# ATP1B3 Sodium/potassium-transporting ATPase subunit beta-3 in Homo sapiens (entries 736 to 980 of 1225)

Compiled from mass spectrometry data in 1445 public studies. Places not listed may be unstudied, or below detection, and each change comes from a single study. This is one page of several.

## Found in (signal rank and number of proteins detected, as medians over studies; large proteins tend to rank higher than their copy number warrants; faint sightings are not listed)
iPSC-derived neuronal cells | #2900 of 7600 (1 study)
pancreatic tumor epithelium | #1900 of 3200 (1 study)
skeletal muscle | #2200 of 4100 (2 studies, 2000 to 2300)
HepaRG cells | #1700 of 2400 (1 study)
exocrine pancreas | #2600 of 5800 (2 studies, 2500 to 2700)
tumor | #2700 of 6200 (1 study)
pancreatic islets | #2600 of 5800 (2 studies, 2200 to 3000)
vertebra bone marrow | #2500 of 5400 (1 study)
KM12L4a cells | #2600 of 5600 (1 study)
PC-3 and PC-3M cells | #1800 of 2600 (1 study)
BT-474 cells | #2600 of 5600 (3 studies, 1900 to 2800)
thyroid gland | #2200 of 4000 (1 study)
cartilage chondrocytes | #1900 of 3100 (1 study)
LS180 cells | #3600 of 11000 (1 study)
A549 cells (Homo sapiens with Influenza A virus) | #2900 of 7100 (4 studies, 2100 to 3600)
LM2 cells | #3000 of 7400 (1 study)
NLF cells | #2100 of 3600 (1 study)
hippocampus | #2300 of 4200 (3 studies, 1600 to 2800)
WaGa cells (Homo sapiens with Merkel cell polyomavirus) | #2300 of 4200 (1 study)
hematopoietic stem cells | #2100 of 3500 (1 study)
liver | #2600 of 5600 (7 studies, 640 to 3400)
kidney cortex | #2400 of 4600 (2 studies, 1900 to 2900)
colorectal adenoma | #2600 of 5200 (2 studies, 1700 to 3500)
kidney tubulointerstitium | #3000 of 6800 (1 study)
fibroblastic foci | #1900 of 2700 (1 study)
B cells | #2500 of 4900 (2 studies, 1700 to 3400)
pancreatic stroma | #2700 of 5300 (1 study)
chronic lymphocytic leukemia cells | #2200 of 3800 (3 studies, 1600 to 2400)
cancer cell lines | #3000 of 6900 (2 studies, 1700 to 4400)
substantia nigra | #2600 of 5000 (2 studies, 2100 to 3100)
intestinal epithelial cell monolayers | #2700 of 5500 (1 study)
CD34+ hematopoietic stem/progenitor cells | #3100 of 7000 (1 study)
pancreatic neuroendocrine neoplasm | #3100 of 7000 (1 study)
differentiated neurons | #2200 of 3200 (1 study)
iPSC-derived retinal pigment epithelium | #3300 of 7600 (1 study)
mammary xenograft tumor (Homo sapiens with Mus musculus) | #3500 of 8100 (1 study)
skull bone marrow | #2600 of 4300 (1 study)
H9 embryonic stem cells | #2600 of 4600 (1 study)
Burkitt lymphoma tumor | #2700 of 4900 (1 study)
renal proximal tubular epithelial cells | #3400 of 7500 (1 study)
exocrine pancreas parenchyma | #3100 of 5900 (1 study)
renal proximal tubular epithelial cells (Homo sapiens with BK polyomavirus) | #3500 of 7500 (1 study)
HCCLM3 cells | #3200 of 5800 (1 study)
TIG-3 cells | #3400 of 6700 (1 study)
metastatic pancreatic ductal adenocarcinoma tumor | #3600 of 7000 (1 study)
urothelial cells | #3900 of 7500 (1 study)
Hep3B2.1-7 cells | #3700 of 6600 (1 study)
urothelial cells (Homo sapiens with BK polyomavirus) | #4000 of 7500 (1 study)
pelvis bone marrow | #3400 of 5500 (1 study)
dentate gyrus | #3300 of 4900 (1 study)
liver spheroids | #4000 of 5900 (1 study)

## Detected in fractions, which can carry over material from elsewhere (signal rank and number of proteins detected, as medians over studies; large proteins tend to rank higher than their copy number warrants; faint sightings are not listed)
T128 cells, cell surface | #5 of 2800 (1 study)
SEM cells, cell surface | #5 of 2400 (1 study)
BEL-1 cells, cell surface | #5 of 2300 (1 study)
TOM-1 cells, cell surface | #6 of 2300 (1 study)
BV-173 cells, cell surface | #7 of 2500 (1 study)
RPMI 8226 cells, cell surface | #8 of 2900 (2 studies, 8 to 9)
ARH-77 cells, cell surface | #9 of 2500 (1 study)
B-ALL cell lines, cell surface | #5 of 750 (1 study)
OVCAR-8 cells, cell surface | #7 of 1300 (1 study)
myeloma cell lines, cell surface | #6 of 850 (1 study)
L363 cells, cell surface | #12 of 3000 (1 study)
REH cells, cell surface | #11 of 2300 (1 study)
SUP-B15 cells, cell surface | #12 of 2300 (1 study)
EBV B lymphoblastoid cells, cell surface | #13 of 2700 (1 study)
AMO-1 cells, cell surface | #13 of 2600 (3 studies, 10 to 22)
KOPN-8 cells, cell surface | #12 of 2100 (1 study)
myeloma plasma cells, cell surface | #12 of 2000 (1 study)
RS4;11 cells, cell surface | #14 of 2600 (1 study)
MM.1S cells, cell surface | #15 of 2900 (1 study)
SK-N-AS cells, plasma membrane | #19 of 4400 (1 study)
MIA PaCa-2 cells, cell surface | #14 of 1300 (1 study)
SK-N-BE(2)-C cells, plasma membrane | #28 of 4900 (1 study)
BJAB cells, cell surface | #13 of 940 (1 study)
N/TERT keratinocytes, cell surface | #29 of 2800 (1 study)
NB-EBC1 cells, plasma membrane | #41 of 5000 (1 study)
NLF cells, plasma membrane | #41 of 4300 (1 study)
HF-TERT fibroblasts, cell surface (Homo sapiens with human cytomegalovirus) | #29 of 1700 (1 study)
lung adenocarcinoma cell lines, membranes | #37 of 2200 (1 study)
DOK cells, migrasomes | #38 of 2300 (1 study)
U2OS cells, mitochondrial membranes | #56 of 3600 (1 study)
NBL-S cells, plasma membrane | #65 of 4800 (1 study)
P493-6 cells, membranes | #49 of 2700 (1 study)
SH-SY5Y cells, cell surface | #46 of 2300 (1 study)
THP-1 cells, cell surface | #25 of 540 (1 study)
IMR-5 cells, plasma membrane | #74 of 4500 (1 study)
PANC-1 cells, cell surface | #43 of 1400 (1 study)
SW480 cells, extracellular vesicles | #50 of 1600 (2 studies, 49 to 51)
monocytes, cell surface | #30 of 500 (1 study)
plasma cells, cell surface | #80 of 3500 (1 study)
MT-2 cells, extracellular vesicles (Homo sapiens with human T-lymphotropic virus 1) | #33 of 570 (1 study)
MDA-MB-231 cells, cell surface | #26 of 310 (2 studies, 16 to 36)
pancreatic stellate cells, cell surface | #62 of 1800 (1 study)
SHEP21N cells, membranes | #95 of 3200 (1 study)
K562 cells, lysosomes | #110 of 3700 (1 study)
neuroblastoma xenograft, plasma membrane | #120 of 4300 (1 study)
SH-SY5Y cells, plasma membrane | #130 of 4600 (1 study)
LAPC-4 cells, extracellular vesicles | #150 of 5600 (1 study)
vascular smooth muscle cells, extracellular vesicles | #120 of 3900 (1 study)
RT4 cells, amyloid fraction | #73 of 1300 (1 study)
Kelly cells, plasma membrane | #120 of 3400 (1 study)
HFFF-TERT fibroblasts, cell surface | #89 of 1900 (2 studies, 69 to 110)
Expi293F cells, extracellular vesicles | #110 of 2900 (1 study)
Ewing sarcoma xenograft tumors, plasma membrane (Homo sapiens with Mus musculus) | #93 of 1800 (1 study)
A549 cells, early endosomes (Homo sapiens with Influenza A virus) | #190 of 7400 (1 study)
MCF-12F cells, mitochondria | #100 of 2100 (1 study)
monocyte-derived macrophages, cell surface | #68 of 890 (1 study)
HEK293 cells, mitochondria | #140 of 3100 (6 studies, 86 to 350)
rhabdomyosarcoma cells, membranes | #160 of 4500 (1 study)
HaCaT cells, cell surface | #81 of 1100 (1 study)
trophectoderm stem cells, extracellular vesicles | #120 of 2300 (1 study)
metastatic melanoma tissue, extracellular vesicles | #190 of 6000 (1 study)
RL95-2 cells, extracellular vesicles | #94 of 1400 (1 study)
glioblastoma cells, mitochondria-associated membranes | #220 of 7500 (1 study)
HCT116 cells, extracellular vesicles | #110 of 1800 (1 study)
myoblasts, membranes | #140 of 3000 (1 study)
B cells, cell surface (Homo sapiens with Human gammaherpesvirus 4) | #55 of 410 (1 study)
A549 cells, late endosomes (Homo sapiens with Influenza A virus) | #240 of 7200 (1 study)
SK-OV-3 cells, extracellular vesicles | #95 of 1200 (1 study)
NCCIT cells, membranes | #170 of 3400 (1 study)
MRC-5 cells, membranes | #150 of 2800 (1 study)
MOLM-14 cells, extracellular vesicles | #160 of 2800 (1 study)
brain microvascular endothelial cells, extracellular vesicles (Homo sapiens with Escherichia coli) | #100 of 1200 (1 study)
H1299 cells, extracellular vesicles | #78 of 640 (1 study)
MDA-MB-231 cells, extracellular vesicles | #130 of 1800 (7 studies, 65 to 260)
umbilical vein endothelial cells, mitochondria | #170 of 2900 (1 study)
HT-1197 cells, amyloid fraction | #120 of 1500 (1 study)
C91/PL cells, virions (Homo sapiens with Human T-lymphotropic virus 1) | #150 of 2100 (1 study)
ARPE-19 cells, early endosomes | #170 of 2600 (1 study)
HT-29 cells, extracellular vesicles | #170 of 2300 (1 study)
CD138+ myeloma plasma cells, cell surface | #81 of 510 (1 study)
HEK293T cells, extracellular vesicles | #180 of 2300 (4 studies, 36 to 210)
skin, amyloid fibril extract | #170 of 1900 (1 study)
induced pluripotent stem cells, mitochondria-enriched membranes | #220 of 3300 (1 study)
MCF10A cells, extracellular vesicles | #120 of 1000 (3 studies, 58 to 210)
PLB-985 cells, extracellular vesicles | #150 of 1500 (1 study)
K562 cells, lysosomal insoluble fraction | #240 of 3600 (1 study)
Caco-2 cells, extracellular vesicles | #170 of 1700 (1 study)
PLB-985 cells, extracellular vesicles (Homo sapiens with Aspergillus fumigatus) | #160 of 1500 (1 study)
HCT116 cells, membranes | #230 of 3100 (2 studies, 51 to 410)
HEK293F cells, microsomes | #240 of 3500 (1 study)
Jurkat cells, extracellular vesicles | #270 of 4100 (2 studies, 220 to 310)
Caco-2 cells, membranes | #210 of 2600 (1 study)
BEAS-2B cells, cytoplasm | #260 of 3800 (1 study)
placental mesenchymal stromal cells, extracellular vesicles | #120 of 880 (1 study)
OMM2.5 cells, extracellular vesicles | #170 of 1600 (1 study)
PNT2 cells, membranes | #240 of 3000 (1 study)
CD4+ T cells, cell surface | #90 of 420 (1 study)
pancreatic cancer cell lines, cell surface | #260 of 3600 (1 study)
umbilical vein endothelial cells, mitochondria (Homo sapiens with Acinetobacter baumannii) | #230 of 2600 (1 study)
brain microvascular endothelial cells, extracellular vesicles | #180 of 1500 (1 study)
B cells, cell surface | #91 of 380 (1 study)
K562 cells, mitochondria insoluble fraction | #250 of 2700 (1 study)
glioma cells, extracellular vesicles | #150 of 980 (1 study)
cerebrospinal fluid, extracellular vesicles | #110 of 470 (1 study)
KU812 cells, RNA-binding proteome | #190 of 1400 (1 study)
prefrontal cortex, large extracellular vesicles | #160 of 1100 (1 study)
786-O cells, extracellular vesicles | #130 of 690 (1 study)
CD14+ monocytes, cell surface | #110 of 500 (1 study)
YTS-1 cells, extracellular vesicles | #110 of 410 (1 study)
ARPE-19 cells, extracellular vesicles | #220 of 1700 (1 study)
dermal fibroblasts, extracellular matrix | #200 of 1400 (1 study)
cardiac progenitor cells, extracellular vesicles | #190 of 1100 (2 studies, 180 to 200)
NGP cells, plasma membrane | #440 of 5500 (1 study)
ARPE-19 cells, late endosomes | #290 of 2400 (1 study)
HEK293 cells, exported nanoparticle-condensate complexes | #300 of 2500 (1 study)
HEK293T cells, gel filtration complex fractions | #240 of 1500 (1 study)
HCT116 cells, mitochondria | #320 of 2700 (1 study)
K562 cells, extracellular vesicles | #250 of 1700 (2 studies, 250 to 260)
HEK293T cells, SEC61b-positive ER membrane vesicles | #250 of 1700 (1 study)
colorectal cancer organoids, culture medium | #380 of 3700 (1 study)
LoVo cells, extracellular vesicles | #280 of 2000 (1 study)
virions (Zaire ebolavirus with Homo sapiens) | #370 of 3300 (1 study)
PC-3 cells, extracellular vesicles | #190 of 830 (2 studies, 91 to 290)
IMR-90 cells, soluble fraction | #550 of 7100 (1 study)
HEK293 cells, soluble fraction | #430 of 4300 (1 study)
HEK293T cells, lysosomes | #350 of 2700 (1 study)
virions (Human betaherpesvirus 5 with Homo sapiens) | #320 of 2300 (2 studies, 310 to 330)
endothelial cells, extracellular vesicles | #230 of 1100 (1 study)
fibroblasts, organelles (Homo sapiens with Murine respirovirus) | #560 of 6700 (1 study)
fibroblasts, organelles | #580 of 6700 (1 study)
HUVEC, extracellular matrix deposit | #290 of 1700 (1 study)
appendix, lysosome-enriched fraction | #330 of 2100 (1 study)
HEK293T cells, mitochondria | #380 of 2800 (3 studies, 66 to 790)
iPSC-derived astrocytes, extracellular vesicles (Homo sapiens with JC polyomavirus) | #440 of 3600 (1 study)
iPSC-derived astrocytes, extracellular vesicles | #450 of 3600 (1 study)
foreskin fibroblasts, cytoplasm | #580 of 5900 (1 study)
SK-BR-3 cells, membranes | #380 of 2500 (1 study)
A3.01 cells, extracellular vesicles | #210 of 770 (1 study)
fibroblasts, mitochondria-enriched membranes | #430 of 3100 (1 study)
HAP1 cells, mitochondria | #410 of 2700 (1 study)
HEK293T cells, REEP5-positive ER membrane vesicles | #470 of 3700 (1 study)
fetal cortex cerebroids, insoluble extracellular matrix fraction | #400 of 2500 (1 study)
MCF7 cells, membrane and organelle fraction | #340 of 1800 (1 study)
U2OS cells, mitochondria-enriched membranes | #500 of 3900 (1 study)
IMR-90 cells, lysosomes | #290 of 1300 (1 study)
carotid atherosclerotic plaque, extracellular vesicles | #260 of 1100 (1 study)
CD4+ T cells, extracellular vesicles | #260 of 1000 (1 study)
HCT116 cells, nucleus | #540 of 4100 (2 studies, 460 to 630)
apoptotic bodies, extracellular vesicles | #400 of 2200 (1 study)
fibroblasts, mitochondria | #430 of 2300 (1 study)
engineered vascular tissue, soluble extract | #810 of 8100 (1 study)
Jurkat cells, SMA-resistant membranes | #350 of 1500 (1 study)
ASC52telo cells, extracellular vesicles | #570 of 3700 (1 study)
foreskin fibroblasts, nucleus | #640 of 4500 (1 study)
HEK293T cells, microsomes | #790 of 6400 (1 study)
ascites, extracellular vesicles | #390 of 1500 (1 study)
IMR-90 cells, insoluble fraction | #860 of 7300 (1 study)
SW480 cells, culture medium | #720 of 5100 (1 study)
SH-SY5Y cells, extracellular neuromelanin-like granules | #450 of 1900 (1 study)
K562 cells, mitochondria soluble fraction | #490 of 2200 (1 study)
HL-60 cells, SMA-resistant membranes | #390 of 1400 (1 study)
COLO 205 cells, extracellular vesicles | #500 of 2100 (1 study)
PANC-1 cells, extracellular vesicles | #560 of 2500 (1 study)
brain microvessels, microvessels | #450 of 1600 (1 study)
MDA-MB-231 cells, mitochondria | #520 of 2100 (1 study)
HEK293T cells, FUS droplets | #550 of 2400 (1 study)
pancreatic cancer cell lines, nucleus | #610 of 2800 (1 study)
MIHA cells, extracellular vesicles | #490 of 1800 (1 study)
lung, extracellular vesicles | #500 of 1800 (1 study)
MOLM-13 cells, mitochondria | #540 of 2100 (1 study)
retina, RIPA buffer extract | #800 of 4600 (1 study)
SiHa cells, cytoplasm | #550 of 2200 (1 study)
Jurkat cells, nucleus | #540 of 1900 (1 study)
fibroblasts, nucleus | #1000 of 6600 (1 study)
MDA-MB-231 cells, membranes | #820 of 4300 (1 study)
lung, soluble fraction | #600 of 2300 (1 study)
amniotic fluid, extracellular vesicles | #740 of 3400 (1 study)
K562 cells, mitochondria | #720 of 3100 (1 study)
MDA-MB-231 cells, nucleus | #880 of 4600 (1 study)
fibroblasts, nucleus (Homo sapiens with Murine respirovirus) | #1100 of 6600 (1 study)
AC16 cells, extracellular vesicles | #590 of 2000 (1 study)
hippocampus, RIPA buffer extract | #850 of 4200 (1 study)
LNCaP cells, extracellular vesicles | #840 of 3800 (1 study)
glomerulus, cellular fraction | #660 of 2300 (1 study)
cerebral cortex, microvessels | #1100 of 6100 (1 study)
kidney organoids, cellular fraction | #970 of 4100 (1 study)
BLaER1 cells, chromatin | #1100 of 4800 (1 study)
16HBE14o- cells, microvesicles (Homo sapiens with Mycobacteroides abscessus) | #1100 of 4500 (1 study)
K562 cells, NP-40-soluble fraction | #1200 of 5400 (1 study)
angular gyrus, Sarkosyl-soluble fraction | #1100 of 4000 (1 study)
spinal cord, synaptoneurosomes | #1300 of 5500 (1 study)
engineered vascular tissue, ECM-enriched extract (guanidine) | #1700 of 7800 (1 study)
angular gyrus, sarkosyl-insoluble fraction | #1700 of 7500 (1 study)
iPSC-derived cardiac fibroblast matrix, decellularized extracellular matrix | #1600 of 5700 (1 study)